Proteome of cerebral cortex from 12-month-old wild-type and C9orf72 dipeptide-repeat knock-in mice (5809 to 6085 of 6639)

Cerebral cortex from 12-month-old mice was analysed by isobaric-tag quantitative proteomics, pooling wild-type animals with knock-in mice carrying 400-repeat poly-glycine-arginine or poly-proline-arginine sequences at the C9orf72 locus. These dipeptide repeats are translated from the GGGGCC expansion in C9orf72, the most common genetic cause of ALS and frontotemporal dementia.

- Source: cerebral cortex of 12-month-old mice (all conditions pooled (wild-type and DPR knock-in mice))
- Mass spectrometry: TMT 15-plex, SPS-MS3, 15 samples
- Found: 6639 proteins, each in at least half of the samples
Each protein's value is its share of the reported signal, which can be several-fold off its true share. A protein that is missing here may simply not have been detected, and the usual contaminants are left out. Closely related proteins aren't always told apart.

5809. Aasdhppt L-aminoadipate-semialdehyde dehydrogenase-phosphopantetheinyl transferase: 3.6 ppm
5810. Fbxo4 F-box only protein 4: 3.6 ppm
5811. Fndc10 Fibronectin type III domain-containing protein 10: 3.6 ppm
5812. Eif2d Eukaryotic translation initiation factor 2D: 3.6 ppm
5813. Kcnip1 A-type potassium channel modulatory protein KCNIP1: 3.6 ppm
5814. Kiaa0319 Dyslexia-associated protein KIAA0319 homolog: 3.6 ppm
5815. Ipo13 Importin-13: 3.6 ppm
5816. Tmem145 Transmembrane protein 145: 3.6 ppm
5817. Dnaaf10 Dynein axonemal assembly factor 10: 3.6 ppm
5818. Lsp1 Lymphocyte-specific protein 1: 3.6 ppm
5819. Pex1 Peroxisomal ATPase PEX1: 3.6 ppm
5820. Pde7b 3',5'-cyclic-AMP phosphodiesterase 7B: 3.6 ppm
5821. Eif4ebp2 Eukaryotic translation initiation factor 4E-binding protein 2: 3.6 ppm
5822. Mvd Diphosphomevalonate decarboxylase: 3.6 ppm
5823. Dpf1 Zinc finger protein neuro-d4: 3.6 ppm
5824. Cnn2 Calponin-2: 3.5 ppm
5825. Dad1 Dolichyl-diphosphooligosaccharide--protein glycosyltransferase subunit DAD1: 3.5 ppm
5826. Pex3 Peroxisomal biogenesis factor 3: 3.5 ppm
5827. Usp30 Ubiquitin carboxyl-terminal hydrolase 30: 3.5 ppm
5828. Nifk MKI67 FHA domain-interacting nucleolar phosphoprotein: 3.5 ppm
5829. Echdc2 Enoyl-CoA hydratase domain-containing protein 2, mitochondrial: 3.5 ppm
5830. Desi1 Desumoylating isopeptidase 1: 3.5 ppm
5831. Zbtb20 Zinc finger and BTB domain-containing protein 20: 3.5 ppm
5832. Pstk L-seryl-tRNA(Sec) kinase: 3.5 ppm
5833. Enc1 Ectoderm-neural cortex protein 1: 3.5 ppm
5834. Ccdc186 Coiled-coil domain-containing protein 186: 3.5 ppm
5835. Tmem25 Transmembrane protein 25: 3.5 ppm
5836. Ccdc97 Coiled-coil domain-containing protein 97: 3.5 ppm
5837. Spock3 Testican-3: 3.5 ppm
5838. Evi2a Protein EVI2A: 3.5 ppm
5839. Znrf1 E3 ubiquitin-protein ligase ZNRF1: 3.5 ppm
5840. Bcar3 Breast cancer anti-estrogen resistance protein 3 homolog: 3.5 ppm
5841. Cbx6 Chromobox protein homolog 6: 3.5 ppm
5842. Fbxo38 F-box only protein 38: 3.5 ppm
5843. Lig3 DNA ligase 3: 3.5 ppm
5844. Kcnj10 ATP-sensitive inward rectifier potassium channel 10: 3.5 ppm
5845. Itgb3 Integrin beta-3: 3.5 ppm
5846. Endou Uridylate-specific endoribonuclease: 3.5 ppm
5847. Cmc2 COX assembly mitochondrial protein 2 homolog: 3.5 ppm
5848. Megf8 Multiple epidermal growth factor-like domains protein 8: 3.5 ppm
5849. Slc6a13 Sodium- and chloride-dependent GABA transporter 2: 3.4 ppm
5850. Nubp2 Cytosolic Fe-S cluster assembly factor NUBP2: 3.4 ppm
5851. Pcdha7/Pcdha4/Pcdha9 Protocadherin alpha-7: 3.4 ppm
5852. Smg5 Nonsense-mediated mRNA decay factor SMG5: 3.4 ppm
5853. Nelfe Negative elongation factor E: 3.4 ppm
5854. Heph Hephaestin: 3.4 ppm
5855. Phf2 Lysine-specific demethylase PHF2: 3.4 ppm
5856. Tmem132e Transmembrane protein 132E: 3.4 ppm
5857. Tm9sf1 Transmembrane 9 superfamily member 1: 3.4 ppm
5858. Slain2 SLAIN motif-containing protein 2: 3.4 ppm
5859. Get1 Guided entry of tail-anchored proteins factor 1: 3.4 ppm
5860. Tspan5 Tetraspanin-5: 3.4 ppm
5861. Lrp8 Low-density lipoprotein receptor-related protein 8: 3.4 ppm
5862. Ppil2 RING-type E3 ubiquitin-protein ligase PPIL2: 3.4 ppm
5863. Pes1 Pescadillo homolog: 3.4 ppm
5864. Smyd3 Histone-lysine N-methyltransferase SMYD3: 3.4 ppm
5865. Dync2h1 Cytoplasmic dynein 2 heavy chain 1: 3.4 ppm
5866. Plxna3 Plexin-A3: 3.4 ppm
5867. Znrd2 Protein ZNRD2: 3.4 ppm
5868. Meak7 MTOR-associated protein MEAK7: 3.4 ppm
5869. Toe1 Target of EGR1 protein 1: 3.4 ppm
5870. Med24 Mediator of RNA polymerase II transcription subunit 24: 3.4 ppm
5871. Ptpn6 Tyrosine-protein phosphatase non-receptor type 6: 3.4 ppm
5872. Optn Optineurin: 3.4 ppm
5873. Fam131a Protein FAM131A: 3.4 ppm
5874. Ubac2 Ubiquitin-associated domain-containing protein 2: 3.4 ppm
5875. Mcm3ap Germinal-center associated nuclear protein: 3.4 ppm
5876. Igfbp5 Insulin-like growth factor-binding protein 5: 3.4 ppm
5877. Nol6 Nucleolar protein 6: 3.3 ppm
5878. Edem3 ER degradation-enhancing alpha-mannosidase-like protein 3: 3.3 ppm
5879. Kdm3b Lysine-specific demethylase 3B: 3.3 ppm
5880. Pter N-acetyltaurine hydrolase: 3.3 ppm
5881. Bloc1s4 Biogenesis of lysosome-related organelles complex 1 subunit 4: 3.3 ppm
5882. Casz1 Zinc finger protein castor homolog 1: 3.3 ppm
5883. Acvr1c Activin receptor type-1C: 3.3 ppm
5884. Ankrd40 Ankyrin repeat domain-containing protein 40: 3.3 ppm
5885. Ccdc43 Coiled-coil domain-containing protein 43: 3.3 ppm
5886. Crhbp Corticotropin-releasing factor-binding protein: 3.3 ppm
5887. Sos2 Son of sevenless homolog 2: 3.3 ppm
5888. Fam163b Protein FAM163B: 3.3 ppm
5889. Rint1 RAD50-interacting protein 1: 3.3 ppm
5890. Abca9 ATP-binding cassette sub-family A member 9: 3.3 ppm
5891. Abhd17a Alpha/beta hydrolase domain-containing protein 17A: 3.3 ppm
5892. St8sia3 Alpha-N-acetylneuraminate alpha-2,8-sialyltransferase ST8SIA3: 3.3 ppm
5893. Prmt9 Protein arginine N-methyltransferase 9: 3.3 ppm
5894. Ggt1 Glutathione hydrolase 1 proenzyme: 3.3 ppm
5895. Chrna4 Neuronal acetylcholine receptor subunit alpha-4: 3.3 ppm
5896. Mapk11 Mitogen-activated protein kinase 11: 3.2 ppm
5897. Inpp4b Type II inositol 3,4-bisphosphate 4-phosphatase: 3.2 ppm
5898. Rtn4rl1 Reticulon-4 receptor-like 1: 3.2 ppm
5899. Cep41 Centrosomal protein of 41 kDa: 3.2 ppm
5900. Cep131 Centrosomal protein of 131 kDa: 3.2 ppm
5901. Fmc1 Protein FMC1 homolog: 3.2 ppm
5902. Csnk1g2 Casein kinase I isoform gamma-2: 3.2 ppm
5903. Rev3l DNA polymerase zeta catalytic subunit: 3.2 ppm
5904. Rai1 Retinoic acid-induced protein 1: 3.2 ppm
5905. Phyhd1 Phytanoyl-CoA dioxygenase domain-containing protein 1: 3.2 ppm
5906. Rapgef3 Rap guanine nucleotide exchange factor 3: 3.2 ppm
5907. Erf ETS domain-containing transcription factor ERF: 3.2 ppm
5908. Zrsr2-ps1/Zrsr2 U2 small nuclear ribonucleoprotein auxiliary factor 35 kDa subunit-related protein 2-like: 3.2 ppm
5909. Tdp2 Tyrosyl-DNA phosphodiesterase 2: 3.2 ppm
5910. Ctr9 RNA polymerase-associated protein CTR9 homolog: 3.2 ppm
5911. Kcnh3 Voltage-gated inwardly rectifying potassium channel KCNH3: 3.2 ppm
5912. Wbp4 WW domain-binding protein 4: 3.2 ppm
5913. Cfap410 Cilia- and flagella-associated protein 410: 3.2 ppm
5914. Fcho1 F-BAR domain only protein 1: 3.2 ppm
5915. Rngtt mRNA-capping enzyme: 3.2 ppm
5916. Ints12 Integrator complex subunit 12: 3.2 ppm
5917. Cdk7/Dclk3 Cyclin-dependent kinase 7: 3.2 ppm
5918. Fem1b Protein fem-1 homolog B: 3.2 ppm
5919. Pawr PRKC apoptosis WT1 regulator protein: 3.2 ppm
5920. Isy1 Pre-mRNA-splicing factor ISY1 homolog: 3.2 ppm
5921. Jmjd6 Bifunctional arginine demethylase and lysyl-hydroxylase JMJD6: 3.2 ppm
5922. Ggt5 Glutathione hydrolase 5 proenzyme: 3.2 ppm
5923. Adra2a Alpha-2A adrenergic receptor: 3.2 ppm
5924. Gtf2b Transcription initiation factor IIB: 3.2 ppm
5925. Tmem263 Transmembrane protein 263: 3.2 ppm
5926. Golm1 Golgi membrane protein 1: 3.2 ppm
5927. Slc25a17 Peroxisomal membrane protein PMP34: 3.1 ppm
5928. Sgpp1 Sphingosine-1-phosphate phosphatase 1: 3.1 ppm
5929. Tmem260 Protein O-mannosyl-transferase TMEM260: 3.1 ppm
5930. Clasrp CLK4-associating serine/arginine rich protein: 3.1 ppm
5931. Spag1 Sperm-associated antigen 1: 3.1 ppm
5932. Bnip2 BCL2/adenovirus E1B 19 kDa protein-interacting protein 2: 3.1 ppm
5933. Camta2 Calmodulin-binding transcription activator 2: 3.1 ppm
5934. Ncbp3 Nuclear cap-binding protein subunit 3: 3.1 ppm
5935. Fem1aa/Fem1al Protein fem-1 homolog A-A: 3.1 ppm
5936. Vps72 Vacuolar protein sorting-associated protein 72 homolog: 3.1 ppm
5937. Ctnna3 Catenin alpha-3: 3.1 ppm
5938. Yipf6 Protein YIPF6: 3.1 ppm
5939. Cdh9 Cadherin-9: 3.1 ppm
5940. Engase Cytosolic endo-beta-N-acetylglucosaminidase: 3.1 ppm
5941. Bok Bcl-2-related ovarian killer protein: 3.1 ppm
5942. Polr1d DNA-directed RNA polymerases I and III subunit RPAC2: 3.1 ppm
5943. Gnl3/Ckap4/Ccdc157 Guanine nucleotide-binding protein-like 3: 3.1 ppm
5944. Ntaq1 Protein N-terminal glutamine amidohydrolase: 3.1 ppm
5945. Dock11 Dedicator of cytokinesis protein 11: 3.1 ppm
5946. Cavin3 Caveolae-associated protein 3: 3.1 ppm
5947. Spred3 Sprouty-related, EVH1 domain-containing protein 3: 3.1 ppm
5948. Aga N(4)-(beta-N-acetylglucosaminyl)-L-asparaginase: 3.1 ppm
5949. Telo2 Telomere length regulation protein TEL2 homolog: 3.1 ppm
5950. Ahdc1 Transcription factor Gibbin: 3.1 ppm
5951. Zscan26 Zinc finger and SCAN domain-containing protein 26: 3.1 ppm
5952. Rbm24/Rbm38 RNA-binding protein 24: 3.1 ppm
5953. Ric8b Chaperone Ric-8B: 3 ppm
5954. Ston2 Stonin-2: 3 ppm
5955. Ago3 Protein argonaute-3: 3 ppm
5956. Cdc26 Anaphase-promoting complex subunit CDC26: 3 ppm
5957. Alg9 Alpha-1,2-mannosyltransferase ALG9: 3 ppm
5958. Pon1 Serum paraoxonase/arylesterase 1: 3 ppm
5959. Ttll1 Polyglutamylase complex subunit TTLL1: 3 ppm
5960. Mettl16 RNA N(6)-adenosine-methyltransferase METTL16: 3 ppm
5961. Swi5 DNA repair protein SWI5 homolog: 3 ppm
5962. Ankrd49 Ankyrin repeat domain-containing protein 49: 3 ppm
5963. Ncbp2 Nuclear cap-binding protein subunit 2: 3 ppm
5964. Aif1l Allograft inflammatory factor 1-like: 3 ppm
5965. Siae Sialate O-acetylesterase: 3 ppm
5966. Tgs1 Trimethylguanosine synthase: 3 ppm
5967. Med17 Mediator of RNA polymerase II transcription subunit 17: 3 ppm
5968. Sh3bp5l SH3 domain-binding protein 5-like: 3 ppm
5969. Sez6 Seizure protein 6: 3 ppm
5970. Rps6ka4 Ribosomal protein S6 kinase alpha-4: 3 ppm
5971. Mrtfa Myocardin-related transcription factor A: 3 ppm
5972. F11r Junctional adhesion molecule A: 3 ppm
5973. Npdc1 Neural proliferation differentiation and control protein 1: 3 ppm
5974. Banp Protein BANP: 3 ppm
5975. Hcfc2 Host cell factor 2: 3 ppm
5976. Nosip Nitric oxide synthase-interacting protein: 3 ppm
5977. Arl4c ADP-ribosylation factor-like protein 4C: 3 ppm
5978. Mapk8ip2 C-Jun-amino-terminal kinase-interacting protein 2: 2.9 ppm
5979. Thoc7 THO complex subunit 7 homolog: 2.9 ppm
5980. Surf2 Surfeit locus protein 2: 2.9 ppm
5981. Serpinf1 Pigment epithelium-derived factor: 2.9 ppm
5982. Nlk Serine/threonine-protein kinase NLK: 2.9 ppm
5983. Dynlt1 Dynein light chain Tctex-type 1: 2.9 ppm
5984. Slc25a36 Solute carrier family 25 member 36: 2.9 ppm
5985. Dpcd Protein DPCD: 2.9 ppm
5986. C9orf72 Guanine nucleotide exchange factor C9orf72 homolog: 2.9 ppm
5987. Tab3 TGF-beta-activated kinase 1 and MAP3K7-binding protein 3: 2.9 ppm
5988. Fibcd1 Fibrinogen C domain-containing protein 1: 2.9 ppm
5989. Sowahc Ankyrin repeat domain-containing protein SOWAHC: 2.9 ppm
5990. Slc13a3 Na(+)/dicarboxylate cotransporter 3: 2.9 ppm
5991. Nudt17 m7GpppN-mRNA hydrolase NUDT17: 2.9 ppm
5992. Pak6 Serine/threonine-protein kinase PAK 6: 2.9 ppm
5993. Coil Coilin: 2.9 ppm
5994. Usp6nl USP6 N-terminal-like protein: 2.9 ppm
5995. Arl10 ADP-ribosylation factor-like protein 10: 2.9 ppm
5996. Ubl7 Ubiquitin-like protein 7: 2.9 ppm
5997. Smndc1 Survival of motor neuron-related-splicing factor 30: 2.9 ppm
5998. Urgcp Up-regulator of cell proliferation: 2.9 ppm
5999. Slc25a40 Mitochondrial glutathione transporter SLC25A40: 2.9 ppm
6000. Slc25a35 Solute carrier family 25 member 35: 2.9 ppm
6001. Pdgfrb Platelet-derived growth factor receptor beta: 2.9 ppm
6002. Vwf von Willebrand factor: 2.9 ppm
6003. Grin2d Glutamate receptor ionotropic, NMDA 2D: 2.9 ppm
6004. Dph5 Diphthine methyl ester synthase: 2.9 ppm
6005. Far1 Fatty acyl-CoA reductase 1: 2.9 ppm
6006. Arhgef4 Rho guanine nucleotide exchange factor 4: 2.9 ppm
6007. Pkn2 Serine/threonine-protein kinase N2: 2.9 ppm
6008. Ssh3 Protein phosphatase Slingshot homolog 3: 2.9 ppm
6009. Cwc27 Spliceosome-associated protein CWC27 homolog: 2.9 ppm
6010. Itgb1bp1 Integrin beta-1-binding protein 1: 2.9 ppm
6011. Fgd1 FYVE, RhoGEF and PH domain-containing protein 1: 2.9 ppm
6012. Dhfr Dihydrofolate reductase: 2.9 ppm
6013. Lsm3 U6 snRNA-associated Sm-like protein LSm3: 2.8 ppm
6014. Terf2 Telomeric repeat-binding factor 2: 2.8 ppm
6015. Ppp4r1 Serine/threonine-protein phosphatase 4 regulatory subunit 1: 2.8 ppm
6016. Sema6b Semaphorin-6B: 2.8 ppm
6017. Tlk2 Serine/threonine-protein kinase tousled-like 2: 2.8 ppm
6018. Zdhhc21 Palmitoyltransferase ZDHHC21: 2.8 ppm
6019. Wdr64 WD repeat-containing protein 64: 2.8 ppm
6020. Atp2a3 Sarcoplasmic/endoplasmic reticulum calcium ATPase 3: 2.8 ppm
6021. Pak1ip1 p21-activated protein kinase-interacting protein 1: 2.8 ppm
6022. Ubxn2a UBX domain-containing protein 2A: 2.8 ppm
6023. Kcnk4 Potassium channel subfamily K member 4: 2.8 ppm
6024. Unc119 Protein unc-119 homolog A: 2.8 ppm
6025. R3hcc1 R3H and coiled-coil domain-containing protein 1: 2.8 ppm
6026. Armc9 LisH domain-containing protein ARMC9: 2.8 ppm
6027. Rwdd2a RWD domain-containing protein 2A: 2.8 ppm
6028. Nrm Nurim: 2.8 ppm
6029. Spcs3 Signal peptidase complex subunit 3: 2.8 ppm
6030. Chrm4 Muscarinic acetylcholine receptor M4: 2.8 ppm
6031. Spred2 Sprouty-related, EVH1 domain-containing protein 2: 2.8 ppm
6032. Slc39a14 Metal cation symporter ZIP14: 2.8 ppm
6033. Nhsl1 NHS-like protein 1: 2.8 ppm
6034. Znf280c Zinc finger protein 280C: 2.8 ppm
6035. Dok7 Protein Dok-7: 2.7 ppm
6036. Heatr3 HEAT repeat-containing protein 3: 2.7 ppm
6037. Phip PH-interacting protein: 2.7 ppm
6038. Clstn2 Calsyntenin-2: 2.7 ppm
6039. Gtf2e2 General transcription factor IIE subunit 2: 2.7 ppm
6040. Gnpat Dihydroxyacetone phosphate acyltransferase: 2.7 ppm
6041. Lrrc14 Leucine-rich repeat-containing protein 14: 2.7 ppm
6042. Ulk2 Serine/threonine-protein kinase ULK2: 2.7 ppm
6043. Cd5l CD5 antigen-like: 2.7 ppm
6044. Yaf2 YY1-associated factor 2: 2.7 ppm
6045. Gusb Beta-glucuronidase: 2.7 ppm
6046. Ralgapa2 Ral GTPase-activating protein subunit alpha-2: 2.7 ppm
6047. Trub1 Pseudouridylate synthase TRUB1: 2.7 ppm
6048. Foxo3 Forkhead box protein O3: 2.7 ppm
6049. Rgs9 Regulator of G-protein signaling 9: 2.7 ppm
6050. Tmem108 Transmembrane protein 108: 2.7 ppm
6051. Rab26 Ras-related protein Rab-26: 2.7 ppm
6052. Sptlc1 Serine palmitoyltransferase 1: 2.7 ppm
6053. Mapda N6-Methyl-AMP deaminase: 2.7 ppm
6054. Smug1 Single-strand selective monofunctional uracil DNA glycosylase: 2.7 ppm
6055. Tbc1d4 TBC1 domain family member 4: 2.7 ppm
6056. Epha6 Ephrin type-A receptor 6: 2.7 ppm
6057. Hykk Hydroxylysine kinase: 2.7 ppm
6058. Gabpb1 GA-binding protein subunit beta-1: 2.7 ppm
6059. Kcnd1 A-type voltage-gated potassium channel KCND1: 2.7 ppm
6060. Smg9 Nonsense-mediated mRNA decay factor SMG9: 2.7 ppm
6061. Fmod Fibromodulin: 2.7 ppm
6062. Dstyk Dual serine/threonine and tyrosine protein kinase: 2.7 ppm
6063. Ireb2 Iron-responsive element-binding protein 2: 2.7 ppm
6064. Pald1 Paladin: 2.6 ppm
6065. Fkbp9 Peptidyl-prolyl cis-trans isomerase FKBP9: 2.6 ppm
6066. Cdh7 Cadherin-7: 2.6 ppm
6067. Rps19bp1 Active regulator of SIRT1: 2.6 ppm
6068. Cyhr1 Cysteine and histidine-rich protein 1: 2.6 ppm
6069. Trmt2a tRNA (uracil-5-)-methyltransferase homolog A: 2.6 ppm
6070. Sugct Succinyl-CoA:glutarate CoA-transferase: 2.6 ppm
6071. Pecr Peroxisomal trans-2-enoyl-CoA reductase: 2.6 ppm
6072. Lingo3 Leucine-rich repeat and immunoglobulin-like domain-containing nogo receptor-interacting protein 3: 2.6 ppm
6073. Yeats4 YEATS domain-containing protein 4: 2.6 ppm
6074. Alkbh6 Probable RNA/DNA demethylase ALKBH6: 2.6 ppm
6075. Tp53bp2 Apoptosis-stimulating of p53 protein 2: 2.6 ppm
6076. Nacc2 Nucleus accumbens-associated protein 2: 2.6 ppm
6077. Dnajc24 DnaJ homolog subfamily C member 24: 2.6 ppm
6078. Gemin8 Gem-associated protein 8: 2.6 ppm
6079. Alkbh5 RNA demethylase ALKBH5: 2.6 ppm
6080. Shpk Sedoheptulokinase: 2.6 ppm
6081. Nol9 Polynucleotide 5'-hydroxyl-kinase NOL9: 2.6 ppm
6082. Larp4 La-related protein 4: 2.6 ppm
6083. Parg Poly(ADP-ribose) glycohydrolase: 2.6 ppm
6084. Adora1 Adenosine receptor A1: 2.6 ppm
6085. Rbm12b2/Rbm12b1 RNA-binding protein 12B-B: 2.6 ppm